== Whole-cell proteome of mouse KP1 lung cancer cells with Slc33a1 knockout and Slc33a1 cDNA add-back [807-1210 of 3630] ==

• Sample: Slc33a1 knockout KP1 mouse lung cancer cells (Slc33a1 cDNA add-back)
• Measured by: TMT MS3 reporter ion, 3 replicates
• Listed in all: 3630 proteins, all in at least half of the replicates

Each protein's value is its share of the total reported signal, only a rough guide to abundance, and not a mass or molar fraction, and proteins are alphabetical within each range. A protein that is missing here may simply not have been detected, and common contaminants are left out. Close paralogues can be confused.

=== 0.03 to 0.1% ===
Gene,Name
Ap2a1,AP-2 complex subunit alpha-1
Atp5me,"ATP synthase F(0) complex subunit e, mitochondrial"
Bcas2,Pre-mRNA-splicing factor SPF27
Bcl2l13,Bcl-2-like protein 13
Cd2ap,CD2-associated protein
Cdkn2aip,CDKN2A-interacting protein
Clic4,Chloride intracellular channel protein 4
Ctps1,CTP synthase 1
Cul3,Cullin-3
Ddx23,RNA helicase
Dis3,Exosome complex exonuclease RRP44
Dnajc3,DnaJ homolog subfamily C member 3
Ecpas,Proteasome adapter and scaffold protein ECM29
Eps8,Epidermal growth factor receptor kinase substrate 8
Fkbp2,Peptidyl-prolyl cis-trans isomerase FKBP2
Fus,RNA-binding protein FUS
Gaa,Lysosomal alpha-glucosidase
Gm20390,Nucleoside diphosphate kinase
Gnl3,Guanine nucleotide-binding protein-like 3
Golga2,Golgin subfamily A member 2
Gtpbp4,GTP-binding protein 4
H4bc24,Histone H2B
Hdac1,Histone deacetylase 1
Hmox2,Heme oxygenase 2
Hnrnpr,Heterogeneous nuclear ribonucleoprotein R
Kif2a,Kinesin-like protein
Kpna2,Importin subunit alpha-1
Lamp1,Lysosome-associated membrane glycoprotein 1
Lbr,Delta(14)-sterol reductase LBR
Lman2,Vesicular integral-membrane protein VIP36
Me2,"NAD-dependent malic enzyme, mitochondrial"
Met,HGF/SF receptor
Mprip,Myosin phosphatase Rho-interacting protein
Mrpl11,Large ribosomal subunit protein uL11m
Mrpl3,Large ribosomal subunit protein uL3m
Nasp,Nuclear autoantigenic sperm protein
Nat10,RNA cytidine acetyltransferase
Ncapd2,Condensin complex subunit 1
Ncapg,"Non-SMC condensin I complex, subunit G"
Ndufa4,Cytochrome c oxidase subunit NDUFA4
Ndufb10,NADH dehydrogenase [ubiquinone] 1 beta subcomplex subunit 10
Ndufb7,NADH dehydrogenase [ubiquinone] 1 beta subcomplex subunit 7
Neo1,Neogenin
Niban2,Protein Niban 2
Nipsnap1,Protein NipSnap homolog 1
Nup50,Nuclear pore complex protein Nup50
Nup62,Nuclear pore glycoprotein p62
Pgam5,"Serine/threonine-protein phosphatase PGAM5, mitochondrial"
Pmpcb,Mitochondrial-processing peptidase subunit beta
Ppp1r18,Phostensin
Prdx4,Peroxiredoxin-4
Prdx6,Peroxiredoxin-6
Prpf31,U4/U6 small nuclear ribonucleoprotein Prp31
Psmd12,26S proteasome non-ATPase regulatory subunit 12
Rab14,Ras-related protein Rab-14
Rab27b,Ras-related protein Rab-27B
Rab5a,Ras-related protein Rab-5A
Ran,GTP-binding nuclear protein Ran
Raver1,Ribonucleoprotein PTB-binding 1
Rbbp4,Histone-binding protein RBBP4
Rpl11,Large ribosomal subunit protein uL5
Rpl28,Large ribosomal subunit protein eL28
Rrp12,RRP12-like protein
Scpep1,Retinoid-inducible serine carboxypeptidase
Slc25a10,Mitochondrial dicarboxylate carrier
Slc25a3,"Phosphate carrier protein, mitochondrial"
Slc35b2,Adenosine 3'-phospho 5'-phosphosulfate transporter 1
Srpra,Signal recognition particle receptor subunit alpha
Ssbp1,"Single-stranded DNA-binding protein, mitochondrial"
Stxbp3,Syntaxin-binding protein 3
Taldo1,Transaldolase
Timm13,Mitochondrial import inner membrane translocase subunit Tim13
Trim33,E3 ubiquitin-protein ligase TRIM33
Ythdf1,YTH domain-containing family protein 1
Ywhaq,14-3-3 protein theta

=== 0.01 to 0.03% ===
Symbol,Protein name
Abcb10,"ATP-binding cassette sub-family B member 10, mitochondrial"
Abcc1,Multidrug resistance-associated protein 1
Abcd3,ATP-binding cassette sub-family D member 3
Abhd12,Lysophosphatidylserine lipase ABHD12
Acot2,"Acyl-coenzyme A thioesterase 2, mitochondrial"
Acox1,Peroxisomal acyl-coenzyme A oxidase 1
Actl6a,Actin-like protein 6A
Actr2,Actin-related protein 2
Adam9,Disintegrin and metalloproteinase domain-containing protein 9
Adnp,Activity-dependent neuroprotector homeobox protein
Ahcyl1,S-adenosylhomocysteine hydrolase-like protein 1
Akap1,"A-kinase anchor protein 1, mitochondrial"
Aldh9a1,4-trimethylaminobutyraldehyde dehydrogenase
Ankfy1,Rabankyrin-5
Ankrd17,Ankyrin repeat domain-containing protein 17
Anln,Anillin
Ano10,Anoctamin-10
Ap3b1,AP-3 complex subunit beta-1
Ap3d1,AP-3 complex subunit delta-1
Arf1,ADP-ribosylation factor 1
Arl8b,ADP-ribosylation factor-like protein 8B
Atp5pf,"ATP synthase peripheral stalk subunit F6, mitochondrial"
Atp6v0a1,V-type proton ATPase subunit a
Atp6v0d1,V-type proton ATPase subunit d 1
Atp6v1e1,V-type proton ATPase subunit E 1
Atp6v1f,V-type proton ATPase subunit F
Atxn2,Ataxin-2
Aup1,Ancient ubiquitous protein 1
Baz1a,Bromodomain adjacent to zinc finger domain protein 1A
Btf3,Transcription factor BTF3
Bzw1,Basic leucine zipper and W2 domain-containing protein 1
Capza1,F-actin-capping protein subunit alpha
Cast,Calpastatin
Cav1,Caveolin-1
Cavin1,Caveolae-associated protein 1
Ccnk,Cyclin-K
Cdc42bpb,Serine/threonine-protein kinase MRCK beta
Cdh6,Cadherin-6
Cdk1,Cyclin-dependent kinase 1
Celf2,CUGBP Elav-like family member 2
Chd3,DNA helicase
Clic1,Chloride intracellular channel protein 1
Cnn3,Calponin-3
Cnot9,CCR4-NOT transcription complex subunit 9
Cnpy4,Protein canopy homolog 4
Copb2,Coatomer subunit beta'
Cops2,COP9 signalosome complex subunit 2
Cops6,COP9 signalosome complex subunit 6
Cpe,Carboxypeptidase E
Cpt1a,"Carnitine O-palmitoyltransferase 1, liver isoform"
Crnkl1,Crooked neck-like protein 1
Csnk1a1,Casein kinase I isoform alpha
Csnk2a1,Casein kinase II subunit alpha
Ctsb,Cathepsin B
Ctsl,Procathepsin L
Cyb5r1,NADH-cytochrome b5 reductase 1
Cyc1,"Cytochrome c1, heme protein, mitochondrial"
Cyp51a1,Lanosterol 14-alpha demethylase
Cyrib,CYFIP-related Rac1 interactor B
Dbt,"Lipoamide acyltransferase component of branched-chain alpha-keto acid dehydrogenase complex, mitochondrial"
Dctn1,Dynactin subunit 1
Dctn2,Dynactin subunit 2
Ddb1,DNA damage-binding protein 1
Ddx39a,ATP-dependent RNA helicase DDX39A
Ddx46,Probable ATP-dependent RNA helicase DDX46
Dhrs1,Dehydrogenase/reductase SDR family member 1
Dhrs7b,Dehydrogenase/reductase SDR family member 7B
Dhx30,ATP-dependent RNA helicase DHX30
Dhx36,ATP-dependent DNA/RNA helicase DHX36
Dnaja3,"DnaJ homolog subfamily A member 3, mitochondrial"
Dpf2,Zinc finger protein ubi-d4
Eci2,Enoyl-CoA delta isomerase 2
Edc4,Enhancer of mRNA-decapping protein 4
Efemp1,EGF-containing fibulin-like extracellular matrix protein 1
Ehd2,EH domain-containing protein 2
Eif1,Eukaryotic translation initiation factor 1
Eif3f,Eukaryotic translation initiation factor 3 subunit F
Eif3i,Eukaryotic translation initiation factor 3 subunit I
Eif4a3,Eukaryotic initiation factor 4A-III
Eif5,Eukaryotic translation initiation factor 5
Emc3,ER membrane protein complex subunit 3
Epb41,Protein 4.1
Eps15,Epidermal growth factor receptor substrate 15
Esyt1,Extended synaptotagmin-1
Faf2,FAS-associated factor 2
Fam136a,Protein FAM136A
Fam162a,Protein FAM162A
Farp2,"FERM, ARHGEF and pleckstrin domain-containing protein 2"
Fdps,Farnesyl pyrophosphate synthase
Fip1l1,Pre-mRNA 3'-end-processing factor FIP1
Fkbp11,Peptidyl-prolyl cis-trans isomerase FKBP11
Fkbp3,Peptidyl-prolyl cis-trans isomerase FKBP3
Flot2,Flotillin
Fxr2,Fragile X mental retardation syndrome-related protein 2
Gadd45gip1,Large ribosomal subunit protein mL64
Gatad2b,Transcriptional repressor p66-beta
Gatd3,"Glutamine amidotransferase-like class 1 domain-containing protein 3, mitochondrial"
Gba1,Lysosomal acid glucosylceramidase
Gcdh,"Glutaryl-CoA dehydrogenase, mitochondrial"
Gcsh,"Glycine cleavage system H protein, mitochondrial"
Gdi2,Rab GDP dissociation inhibitor beta
Glrx3,Glutaredoxin-3
Gnl2,Nucleolar GTP-binding protein 2
Golga3,Golgin subfamily A member 3
Golga5,Golgin subfamily A member 5
Golim4,Golgi integral membrane protein 4
Gorasp2,Golgi reassembly-stacking protein 2
Gspt1,Eukaryotic peptide chain release factor GTP-binding subunit ERF3A
Gtf3c1,General transcription factor 3C polypeptide 1
H1-1,Histone H1.1
Hdac2,Histone deacetylase 2
Hells,Lymphocyte-specific helicase
Hgs,Hepatocyte growth factor-regulated tyrosine kinase substrate
Hm13,Signal peptide peptidase
Hmgb1,High mobility group protein B1
Hmgb2,High mobility group protein B2
Hmgn2,Non-histone chromosomal protein HMG-17
Hmgn5,High mobility group nucleosome-binding domain-containing protein 5
Hnrnpa3,Heterogeneous nuclear ribonucleoprotein A3
Hnrnpul1,Heterogeneous nuclear ribonucleoprotein U-like protein 1
Hnrnpul2,Heterogeneous nuclear ribonucleoprotein U-like protein 2
Hsd17b11,Estradiol 17-beta-dehydrogenase 11
Hspa14,Heat shock 70 kDa protein 14
Htatsf1,17S U2 SnRNP complex component HTATSF1
Huwe1,HECT-type E3 ubiquitin transferase
Idh3g,"Isocitrate dehydrogenase [NAD] subunit gamma 1, mitochondrial"
Ilf2,Interleukin enhancer-binding factor 2
Ipo7,Importin-7
Irgm1,Immunity-related GTPase family M protein 1
Itga2,Integrin alpha-2
Iws1,Protein IWS1 homolog
Jup,Junction plakoglobin
Kdm1a,Lysine-specific histone demethylase
Ldlr,Low-density lipoprotein receptor
Leo1,RNA polymerase-associated protein LEO1
Lgmn,Legumain
Lig1,DNA ligase
Lrrc40,Leucine-rich repeat-containing protein 40
Ltbp3,Latent-transforming growth factor beta-binding protein 3
Luc7l3,Luc7-like protein 3
Man2a1,Alpha-mannosidase 2
Manf,Mesencephalic astrocyte-derived neurotrophic factor
Mavs,Mitochondrial antiviral-signaling protein
Mccc1,"Methylcrotonoyl-CoA carboxylase subunit alpha, mitochondrial"
Mdn1,Midasin
Metap2,Methionine aminopeptidase 2
Mfn1,Mitofusin-1
Mia2,Melanoma inhibitory activity protein 2
Micu1,"Calcium uptake protein 1, mitochondrial"
Mlec,Malectin
Mmut,"Methylmalonyl-CoA mutase, mitochondrial"
Mob4,MOB-like protein phocein
Morc2a,ATPase MORC2A
Mpp1,55 kDa erythrocyte membrane protein
Mrpl1,Large ribosomal subunit protein uL1m
Mrpl13,Large ribosomal subunit protein uL13m
Mrpl38,Large ribosomal subunit protein mL38
Mrpl4,Large ribosomal subunit protein uL4m
Mrpl40,Large ribosomal subunit protein mL40
Mrpl44,Large ribosomal subunit protein mL44
Mrpl50,Large ribosomal subunit protein mL50
Mrpl58,Large ribosomal subunit protein mL62
Mrps18b,Small ribosomal subunit protein mS40
Mrps23,Small ribosomal subunit protein mS23
Mrps26,Small ribosomal subunit protein mS26
Mrps30,Large ribosomal subunit protein mL65
Mrps6,Small ribosomal subunit protein bS6m
Mtch2,Mitochondrial carrier homolog 2
Mtco2,Cytochrome c oxidase subunit 2
Mtx2,Metaxin-2
Mvp,Major vault protein
Myo1b,Myo1b protein
Nap1l1,Nucleosome assembly protein 1-like 1
Nars1,"Asparagine--tRNA ligase, cytoplasmic"
Nceh1,Neutral cholesterol ester hydrolase 1
Ncstn,Nicastrin
Ndufa7,NADH dehydrogenase [ubiquinone] 1 alpha subcomplex subunit 7
Ndufb9,NADH dehydrogenase [ubiquinone] 1 beta subcomplex subunit 9
Ndufs3,"NADH dehydrogenase [ubiquinone] iron-sulfur protein 3, mitochondrial"
Ndufs4,"NADH dehydrogenase [ubiquinone] iron-sulfur protein 4, mitochondrial"
Ndufv3,Complex I-9kD
Nenf,Neudesin
Nfxl1,"Nuclear transcription factor, X-box-binding-like 1"
Nnt,"NAD(P) transhydrogenase, mitochondrial"
Nop53,Ribosome biogenesis protein NOP53
Npc2,NPC intracellular cholesterol transporter 2
Nsdhl,"Sterol-4-alpha-carboxylate 3-dehydrogenase, decarboxylating"
Nt5dc2,5'-nucleotidase domain-containing 2
Nucb2,Nucleobindin-2
Nucks1,Nuclear ubiquitous casein and cyclin-dependent kinase substrate 1
Nufip2,FMR1-interacting protein NUFIP2
Nup133,Nuclear pore complex protein Nup133
Nup160,Nuclear pore complex protein Nup160
Nup54,Nuclear pore complex protein Nup54
Nup58,Nucleoporin p58/p45
Ogfr,Opioid growth factor receptor
Ola1,Obg-like ATPase 1
Osbpl11,Oxysterol-binding protein
Osbpl3,Oxysterol-binding protein
Pacsin2,Protein kinase C and casein kinase substrate in neurons protein 2
Paf1,RNA polymerase II-associated factor 1 homolog
Park7,Parkinson disease protein 7 homolog
Pcyox1,Prenylcysteine oxidase 1
Pdcd6ip,Programmed cell death 6-interacting protein
Pfdn2,Prefoldin subunit 2
Pgd,"6-phosphogluconate dehydrogenase, decarboxylating"
Phgdh,D-3-phosphoglycerate dehydrogenase
Picalm,Phosphatidylinositol-binding clathrin assembly protein
Pigt,GPI-anchor transamidase component PIGT
Pkn2,Serine/threonine-protein kinase N2
Plbd2,Putative phospholipase B-like 2
Plod2,Procollagen-lysine 5-dioxygenase
Pnpla6,Patatin-like phospholipase domain-containing protein 6
Poglut2,Protein O-glucosyltransferase 2
Poldip2,Polymerase delta-interacting protein 2
Poldip3,Polymerase delta-interacting protein 3
Polr2a,DNA-directed RNA polymerase II subunit RPB1
Ppp1r10,Serine/threonine-protein phosphatase 1 regulatory subunit 10
Praf2,PRA1 family protein 2
Prdx2,Peroxiredoxin-2
Preb,Guanine nucleotide-exchange factor SEC12
Prkar2a,"Protein kinase, cAMP dependent regulatory, type II alpha"
Prpf19,Pre-mRNA-processing factor 19
Prrc2b,Protein PRRC2B
Psma1,Proteasome subunit alpha type-1
Psmd13,26S proteasome non-ATPase regulatory subunit 13
Psmd4,26S proteasome non-ATPase regulatory subunit 4
Psmd7,26S proteasome non-ATPase regulatory subunit 7
Psme3,Proteasome activator complex subunit 3
Ptpn1,Tyrosine-protein phosphatase non-receptor type 1
Pum2,Pumilio homolog 2
Purb,Transcriptional regulator protein Pur-beta
Qars1,Glutamine--tRNA ligase
Qser1,Glutamine and serine-rich protein 1
Rab35,Ras-related protein Rab-35
Raly,RNA-binding protein Raly
Rbm17,Splicing factor 45
Rbm39,RNA-binding protein 39
Reep5,Receptor expression-enhancing protein
Rhot2,Mitochondrial Rho GTPase 2
Rnf20,E3 ubiquitin-protein ligase BRE1A
Rnh1,Ribonuclease inhibitor
Rock2,Rho-associated protein kinase 2
Rpl23,Large ribosomal subunit protein uL14
Rpl30,Large ribosomal subunit protein eL30
Rpl34,Large ribosomal subunit protein eL34
Rpl35,Large ribosomal subunit protein uL29
Rpl36,Large ribosomal subunit protein eL36
Rps12,40S ribosomal protein S12
Rps16,Small ribosomal subunit protein uS9
Rpusd4,"Pseudouridylate synthase RPUSD4, mitochondrial"
Rsl1d1,Ribosomal L1 domain-containing protein 1
S100a11,Protein S100-A11
Safb2,Scaffold attachment factor B2
Samhd1,Deoxynucleoside triphosphate triphosphohydrolase SAMHD1
Samm50,Sorting and assembly machinery component 50 homolog
Scp2,Sterol carrier protein 2
Scrib,Protein scribble homolog
Sdad1,Protein SDA1
Sdc4,Syndecan-4
Sec23a,Protein transport protein Sec23A
Sec24b,"Sec24-related gene family, member B (S. cerevisiae)"
Sec31a,Protein transport protein Sec31A
Sec61a1,Protein transport protein Sec61 subunit alpha isoform 1
Septin11,Septin-11
Septin9,Septin-9
Serpinb6a,"Serine (or cysteine) peptidase inhibitor, clade B, member 6a"
Sf3b4,Splicing factor 3B subunit 4
Sfxn1,Sideroflexin-1
Sfxn3,Sideroflexin-3
Sh3bp4,SH3 domain-binding protein 4
Skp1,S-phase kinase-associated protein 1
Slc12a7,Solute carrier family 12 member 7
Slc25a1,"Tricarboxylate transport protein, mitochondrial"
Slc25a17,Peroxisomal membrane protein PMP34
Slc38a10,Putative sodium-coupled neutral amino acid transporter 10
Slc38a2,Sodium-coupled neutral amino acid symporter 2
Slc39a7,Zinc transporter SLC39A7
Smarcb1,SWI/SNF-related matrix-associated actin-dependent regulator of chromatin subfamily B member 1
Smarcd2,SWI/SNF-related matrix-associated actin-dependent regulator of chromatin subfamily D member 2
Smarce1,SWI/SNF-related matrix-associated actin-dependent regulator of chromatin subfamily E member 1
Sorcs2,VPS10 domain-containing receptor SorCS2
Specc1,Cytospin-B
Sqor,"Sulfide:quinone oxidoreductase, mitochondrial"
Sqstm1,Sequestosome-1
Srp54,Signal recognition particle subunit SRP54
Srsf2,Serine/arginine-rich splicing factor 2
St13,Hsc70-interacting protein
Stau1,Double-stranded RNA-binding protein Staufen homolog 1
Syne2,Nesprin-2
Tars1,"Threonine--tRNA ligase 1, cytoplasmic"
Tbrg4,FAST kinase domain-containing protein 4
Tcerg1,Transcription elongation regulator 1
Thrap3,Thyroid hormone receptor-associated protein 3
Timm10,Mitochondrial import inner membrane translocase subunit Tim10
Timm50,Mitochondrial import inner membrane translocase subunit TIM50
Tm9sf4,Transmembrane 9 superfamily member 4
Tmed2,Transmembrane emp24 domain-containing protein 2
Tmx1,Thioredoxin-related transmembrane protein 1
Tor1a,Torsin-1A
Tpx2,Targeting protein for Xklp2
Trmt10c,tRNA methyltransferase 10 homolog C
Tsfm,"Elongation factor Ts, mitochondrial"
Twnk,Twinkle mtDNA helicase
Txn,Thioredoxin
U2surp,U2 snRNP-associated SURP motif-containing protein
Uba2,SUMO-activating enzyme subunit 2
Ube2i,SUMO-conjugating enzyme UBC9
Ube2k,Ubiquitin-conjugating enzyme E2 K
Ube2m,NEDD8-conjugating enzyme Ubc12
Ubxn4,UBX domain-containing protein 4
Ugdh,UDP-glucose 6-dehydrogenase
Usp10,Ubiquitin carboxyl-terminal hydrolase 10
Usp5,Ubiquitin carboxyl-terminal hydrolase 5
Utp20,Small subunit processome component 20 homolog
Vac14,Protein VAC14 homolog
Vars2,"Valine--tRNA ligase, mitochondrial"
Vrk1,Serine/threonine-protein kinase VRK1
Wapl,Wings apart-like protein homolog
Wfdc2,WAP four-disulfide core domain protein 2
Wiz,Protein Wiz
Xpnpep1,Xaa-Pro aminopeptidase 1
Xpo5,Exportin-5
Xrcc6,ATP-dependent DNA helicase 2 subunit 1
Yars,Tyrosine--tRNA ligase
Zc3h15,Zinc finger CCCH domain-containing protein 15
Zc3hav1,Zinc finger CCCH-type antiviral protein 1
Zc3hc1,Zinc finger C3HC-type protein 1
Zmpste24,CAAX prenyl protease 1 homolog